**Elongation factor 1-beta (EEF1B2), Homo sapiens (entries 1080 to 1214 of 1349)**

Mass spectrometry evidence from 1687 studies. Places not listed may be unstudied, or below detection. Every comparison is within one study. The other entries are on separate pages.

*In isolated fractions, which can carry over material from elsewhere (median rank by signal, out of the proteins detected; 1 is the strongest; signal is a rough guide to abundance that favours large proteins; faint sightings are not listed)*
- Kelly cells, plasma membrane: rank 630 of 3400 (1 study)
- retina, lysis buffer extract: rank 730 of 4400 (1 study)
- SiHa cells, cytoplasm: rank 520 of 2200 (1 study)
- nasal epithelial cells, mucus: rank 720 of 4000 (1 study)
- HEK293T cells, mitochondria: rank 620 of 2800 (1 study)
- COLO 205 cells, culture medium: rank 560 of 2200 (1 study)
- BxPC-3 cells, culture medium: rank 600 of 2600 (1 study)
- fetal cortex cerebroids, soluble ECM fraction: rank 630 of 2800 (1 study)
- HEK293 cells, polysome fractions 9-10: rank 640 of 2900 (1 study)
- bronchial epithelial cells, mucus: rank 750 of 4000 (1 study)
- NCI-H358 cells in decellularized lung scaffold, extracellular matrix extract (Homo sapiens with Rattus norvegicus): rank 650 of 3000 (1 study)
- HT-29 cells, culture medium: rank 560 of 2200 (1 study)
- bronchoalveolar lavage fluid, depleted of abundant proteins: rank 500 of 1700 (1 study)
- angular gyrus, sarkosyl-insoluble fraction: rank 780 of 4000 (1 study)
- lung, soluble fraction: rank 600 of 2300 (1 study)
- LoVo cells, culture medium: rank 580 of 2100 (1 study)
- SU-DHL-5 cells, chromatin: rank 740 of 3400 (1 study)
- K562 cells, mitochondria insoluble fraction: rank 660 of 2700 (1 study)
- appendix, lysosome-enriched fraction: rank 590 of 2100 (1 study)
- liver, low-speed pellet: rank 770 of 3600 (1 study)
- T128 cells, cell surface: rank 680 of 2800 (1 study)
- liver, microsomes: rank 800 of 3800 (1 study)
- rhabdomyosarcoma cells, membranes: rank 880 of 4500 (1 study)
- vascular smooth muscle cells, extracellular vesicles: rank 820 of 3900 (1 study)
- HEK293T cells, extracellular vesicles: rank 780 of 3400 (2 studies, 700 to 850)
- H1299 cells, nuclear inclusions: rank 780 of 3300 (1 study)
- HEK293 cells, Sarkosyl-soluble fraction: rank 790 of 3300 (1 study)
- kidney organoids, cellular fraction: rank 880 of 4100 (1 study)
- white matter, extracellular vesicles: rank 820 of 3500 (1 study)
- fibroblasts, mitochondria-enriched membranes: rank 770 of 3100 (1 study)
- RPE1 cells, chromatin: rank 960 of 4600 (1 study)
- virions (Human betaherpesvirus 5 with Homo sapiens): rank 760 of 2800 (1 study)
- LNCaP cells, extracellular vesicles: rank 900 of 3800 (1 study)
- L363 cells, cell surface: rank 800 of 3000 (1 study)
- cerebral cortex, microvessels: rank 1100 of 6100 (1 study)
- HNSCC cell lines, culture medium: rank 800 of 3000 (1 study)
- foreskin fibroblasts, nucleus: rank 1000 of 4500 (1 study)
- induced pluripotent stem cells, mitochondria-enriched membranes: rank 880 of 3300 (1 study)
- SHEP21N cells, membranes: rank 860 of 3200 (1 study)
- IMR-90 cells, insoluble fraction: rank 1300 of 7300 (1 study)
- retina, RIPA buffer extract: rank 1100 of 4600 (1 study)
- cerebral cortex, synaptoneurosomes: rank 1200 of 5400 (1 study)
- HEK293F cells, nucleus: rank 1200 of 5100 (1 study)
- metastatic melanoma tissue, extracellular vesicles: rank 1400 of 6000 (1 study)
- brain white matter, myelin: rank 1400 of 4600 (1 study)

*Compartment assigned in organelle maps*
- cytoplasm: MRC-5 cells, liver, HCT116 cells

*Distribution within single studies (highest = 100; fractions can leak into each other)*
- haematopoietic and lymphoid cancer cell lines 100, large intestine cancer cell lines 60, kidney cancer cell lines 56, pancreas cancer cell lines 55, down to biliary tract cancer cell lines 32
- HBMEC/ciB cells plasma membrane 100, HBMEC/ciB cells crude membranes 99, hCMEC/D3 cells crude membranes 55, hCMEC/D3 cells plasma membrane 48
- dermis 100, subcutis 96, epidermis 91, stratum corneum 35
- KG-1a cells 100, MM6 cells 90, PLB-985 cells 81, SET-2 cells 80, down to ME-1 cells 33
- SU.86.86 cells 100, COR-L24 cells 96, TT cells 55, KYSE-270 cells 34
- PL45 cells 100, MIA PaCa-2 cells 46, Hs 766T cells 40, AsPC-1 cells 26
- fractions of trophectoderm stem cells: whole 100, extracellular vesicles 40, nanovesicles 20
- vertebra 100, skull 72, pelvis 49
- Hep3B cells 100, Huh7 cells 77, PH5CH hepatocytes 70, SNU-387 cells 67, down to PLC/PRF/5 cells 37
- SK-MEL-147 cells 100, BLM cells 93, NCI-H1975 cells 91, NCI-H2030 cells 85, down to A431 cells 48
- MM.1S cells extracellular vesicles 100, U266 cells extracellular vesicles 54, H929 cells extracellular vesicles 39
- pancreatic cancer cell lines culture medium 100, lung cancer cell lines culture medium 97, colorectal cancer cell lines culture medium 69, cancer-associated fibroblasts culture medium 45
- SW1990 cells 100, AsPC-1 cells 74, PANC-1 cells 57, HPAC cells 45, down to Panc 10.05 cells 28
- Hep3B cells 100, PH5CH-LTm cells 95, PH5CM-LTb1 cells 92, Huh7 cells 77, down to PLC/PRF/5 cells 36
- GIN28 cells 100, GIN8 cells 42, astrocytes 37, GIN31 cells 26
- pancreatic stellate cells 100, PANC-1 cells 52, PANC-1 and stellate cell co-culture 50
- NIH:OVCAR-3 cells 100, CaOV3 cells 85, ES-2 cells 80, KURAMOCHI cells 59, down to JHOC-5 cells 47
- bone marrow reticulocytes 100, reticulocytes 15
- MDA-MB-231 cells mitochondria 100, T47D cells mitochondria 28, MCF-12F cells mitochondria 20
- fractions of HEK293T cells: whole 100, microsomes 99, REEP5-positive ER membrane vesicles 25
- fractions of HEK293T cells: whole 100, microsomes 89, SEC61b-positive ER membrane vesicles 44
- fractions of aorta: anion exchange early peak 100, anion exchange late peak 13, whole extract 12
- fractions of MDA-MB-231 cells: large extracellular vesicles 100, blebbisomes 39, motile vesicles 28, small extracellular vesicles 22

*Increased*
- human A375 melanoma cells; CR-1-31-B (10 nM, 36 h) vs DMSO: 1.7-fold (n=4)
- BRAF-inhibitor-resistant human A375R melanoma cells selected with PLX4032; CR-1-31-B (10 nM, 36 h) vs DMSO: 2.2-fold (n=4)
- human A673 Ewing sarcoma cells with doxycycline-inducible EWSR1-FLI1 shRNA; doxycycline-induced EWSR1-FLI1 knockdown vs untreated: 1.6-fold (n=3)
- primary B cells isolated from human peripheral blood and cultured; EBV infection (2 days) vs uninfected: 1.5-fold (n=3)
- primary B cells isolated from human peripheral blood and cultured; EBV infection (4 days) vs uninfected: 1.9-fold (n=3)
- primary B cells isolated from human peripheral blood and cultured; EBV infection (7 days) vs uninfected: 1.7-fold (n=3)
- primary B cells isolated from human peripheral blood and cultured; EBV infection (14 days) vs uninfected: 1.5-fold (n=3)
- primary B cells isolated from human peripheral blood and cultured; EBV infection (28 days) vs uninfected: 1.6-fold (n=3)
- blood plasma fractions of elderly patients after depletion of abundant proteins; activated platelet-rich plasma vs platelet-poor plasma: 3.3-fold (n=32)
- human bone marrow reticulocytes vs human circulating reticulocytes isolated from peripheral blood; bone marrow (immature) reticulocytes vs circulating reticulocytes: 6.5-fold (n=4)
- human Calu-3 cells; SARS-CoV-2 infection (24 h) vs mock: 2.1-fold (n=3)
- human cerebral organoids derived from stem cells; day 120 vs day 0 of differentiation: 1.3-fold (n=4)
- cerebrospinal fluid from human patients; subarachnoid hemorrhage vs control: 1.9-fold (n=4)
- primary chronic lymphocytic leukemia B cells from peripheral blood of patients, cultured ex vivo; 96 h after BCR stimulation vs before stimulation: 1.5-fold (n=6)
- proliferative early-passage human IMR90 lung fibroblasts; Inflachromene (5 days) vs untreated: 2-fold (n=3)
- small extracellular vesicles from the supernatant of human iPSC-derived astrocytes; JC polyomavirus infection (day 28) vs mock infection: 1.6-fold (n=4)
- lysosomes isolated by Lyso-IP from human K562 CRISPRi cells (total lysosomal extract); ATP6V1E1 knockdown vs non-targeting control: 1.6-fold (n=3)
- RIPA-insoluble protein fraction of human liver tissue; severe alcohol-related hepatitis vs alcohol-related cirrhosis: 1.6-fold (n=11)
- airway cells laser-microdissected from human lung tissue sections; fibrotic uninvolved airways vs non-fibrotic control airways: 2-fold (n=6)
- airway cells laser-microdissected from human lung tissue sections; fibrotic honeycomb airways vs non-fibrotic control airways: 2.2-fold (n=6)
- laser-microdissected cells from FFPE lymph node tissue of a patient with composite lymphoma; classical Hodgkin lymphoma cells vs small lymphocytic lymphoma cells: 3.2-fold (n=4, technical repeats)
- IL-2 expanded human MAIT cells isolated from blood and cultured; stimulation (anti-CD3/CD28, IL-12, IL-18, 18 h) vs IL-2 only: 1.8-fold (n=4)
- serum-free culture medium of human MDA-MB-231 breast cancer cells; palbociclib (7 days) vs DMSO: 1.6-fold (n=3)
- human monocyte-derived M1 macrophages (M-CSF differentiated, then LPS and IFN-γ for 2 days); extracellular ORF8 (12 h) vs mock: 1.5-fold (n=3)
- human OE33 oesophageal adenocarcinoma cells; radioresistant OE33R vs parental radiosensitive OE33P: 1.5-fold (n=4)
- single human PC3 prostate cancer cells; cisplatin-induced drug-resistant cells vs parental: 2.6-fold (n=72)
- patient-derived organoids from metastatic prostate cancer (line B110L); olaparib plus abiraterone (24 h) vs untreated: 1.7-fold (n=2)
- human induced pluripotent stem cell-derived retinal pigment epithelium monolayers; 12 h after enzymatic dissociation vs undissociated monolayer: 1.6-fold (n=3)
- human induced pluripotent stem cell-derived retinal pigment epithelium monolayers; 48 h after enzymatic dissociation vs undissociated monolayer: 1.9-fold (n=3)
- human RPE1 cells arrested in G1 with palbociclib; palbociclib alone (enlarged) vs palbociclib plus Torin1 for 6 days: 1.3-fold (n=3)
- in vitro differentiated human SGBS adipocytes; 10 µM TBBPS vs DMSO (8 days): 1.5-fold (n=4)
- rheumatoid arthritis synovial fibroblasts (RAFLS) from human synovium; miR-4693-5p mimic transfection vs negative control miRNA transfection: 1.8-fold (n=3)
- in vitro stimulated primary human T cells; chronic vs acute stimulation at day 6: 1.5-fold (n=3)
- human UM-Chor1 chordoma cells expressing Cas9; TBXT-inhibiting DARPin D4 vs control DARPin E3_5, both with IGFBP3 knockout: 1.7-fold (n=3)
- human WI-38 fibroblasts made senescent by etoposide treatment; RAD23B siRNA vs non-targeting control siRNA, in etoposide-induced senescent cells: 1.6-fold (n=4)

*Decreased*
- human 22Rv1 prostate cancer cells vs human RWPE-1 benign prostate epithelial cells; 22Rv1 prostate cancer cells vs benign RWPE-1 cells, both in MEM: 1.6-fold (n=3)
- human A1847 ovarian cancer cells; dBET6-resistant vs parental: 2.8-fold (n=4)
- human A1847 ovarian cancer cells; thalidomide-degrader-resistant vs parental: 2-fold (n=4)
- human A375 melanoma cells; TYW2 knockout vs wild type: 1.5-fold (n=6)
- high-abundance-protein-depleted serum from adult humans; COVID-19 patients vs healthy controls: 1.4-fold (n=7)
- human bone marrow-derived mesenchymal stromal cells expanded in culture; adipogenic differentiation (14 days) vs undifferentiated: 1.7-fold (n=5)
- cultured human cells; STM METTL3 inhibitor vs DMSO: 1.3-fold (n=4)
- human neural stem cells differentiated in culture for 14 days vs human neural stem cells in culture; 14 days of differentiation (PBS) vs undifferentiated: 1.8-fold (n=3)
- human neocortex-derived neuroepithelial stem cell cultures; 30 days of differentiation vs undifferentiated stem cells: 2.3-fold (n=3)
- human neocortex-derived neuroepithelial stem cell cultures; 60 days of differentiation vs undifferentiated stem cells: 3.5-fold (n=3)
- human neocortex-derived neuroepithelial stem cell cultures; 90 days of differentiation vs undifferentiated stem cells: 3.1-fold (n=3)
- human neocortex-derived neuroepithelial stem cell cultures; 120 days of differentiation vs undifferentiated stem cells: 2.3-fold (n=2)
- adipocytes differentiated in culture from stromal vascular fraction cells of human subcutaneous adipose tissue; rosiglitazone vs solvent control: 1.6-fold (n=7)
- embryoid bodies differentiated from human HS980 embryonic stem cells vs human HS980 embryonic stem cells; embryoid body differentiation vs undifferentiated stem cells: 1.3-fold (n=3)
- esophageal biopsies from humans; Barrett's esophagus vs normal esophagus: 1.8-fold (n=5)
- microdissected parenchymal regions of pancreas from pancreatic ductal adenocarcinoma patients; neoplastic parenchyma vs histologically healthy acinar parenchyma: 2.6-fold (n=9)
- frontal cortex tissue homogenates from human donors; cerebral amyloid angiopathy vs non-demented controls (Braak 0-3): 1.7-fold (n=5)
- human HCT116 colorectal cancer cells; CSC-enriched spheroids in serum-free 3D culture vs adherent parental cells in serum-containing medium: 1.5-fold (n=3)
- human HEK293T cells; chronic heat stress 39 °C for 4 days vs 37 °C, wild type: 2-fold (n=3)
- human HEK293T cells; chronic heat stress 39 °C for 4 days vs 37 °C, Hsp90α knockout: 1.7-fold (n=3)
- human HEK293T cells; MG132 vs DMSO in cysteine-free medium: 1.7-fold (n=4)
- human induced pluripotent stem cells undergoing hepatogenic differentiation; day 12 of hepatogenic differentiation vs day 0 undifferentiated: 1.8-fold (n=4)
- hepatic progenitor cells (day 9 of differentiation) derived from human embryonic stem cells; HNF4A DNA-binding domain deletion vs wild type, at day 9: 1.7-fold (n=4)
- hepatic progenitor cells (day 9 of differentiation) derived from human embryonic stem cells; HNF4A SUMO consensus motif mutant (K365R, D367A) vs wild type, at day 9: 1.6-fold (n=4)
- human HMC3 microglial cells; narciclasine (24 h) vs DMSO: 1.5-fold (n=3)
- human hiPSC-derived Ngn2-induced neurons vs human hiPSCs; Ngn2-induced neurons (18 days) vs hiPSCs: 3.9-fold (n=2)
- H9 human embryonic stem cells differentiating into induced neurons by NGN2 induction; day 4 vs day 0 of neuronal differentiation: 1.4-fold (n=2)
- H9 human embryonic stem cells differentiating into induced neurons by NGN2 induction; day 6 vs day 0 of neuronal differentiation: 1.6-fold (n=2)
- H9 human embryonic stem cells differentiating into induced neurons by NGN2 induction; day 8 vs day 0 of neuronal differentiation: 2-fold (n=2)
- H9 human embryonic stem cells differentiating into induced neurons by NGN2 induction; day 10 vs day 0 of neuronal differentiation: 1.7-fold (n=2)
- H9 human embryonic stem cells differentiating into induced neurons by NGN2 induction; day 12 vs day 0 of neuronal differentiation: 1.5-fold (n=2)